Mitochondrial uncoupling protein 4 (Slc25a27), Rattus norvegicus

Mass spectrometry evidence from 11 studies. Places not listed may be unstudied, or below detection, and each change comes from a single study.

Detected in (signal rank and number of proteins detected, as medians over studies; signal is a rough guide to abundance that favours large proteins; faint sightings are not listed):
spinal cord  rank 2600 of 6700 (2 studies, 970 to 4200)
frontal cortex  rank 3000 of 6700 (1 study)
hippocampus  rank 3300 of 6800 (4 studies, 1800 to 3700)
medial prefrontal cortex  rank 3000 of 4500 (1 study)
medial amygdala  rank 3200 of 4500 (1 study)
neurointermediate lobe of pituitary  rank 4700 of 7400 (2 studies, 3900 to 5400)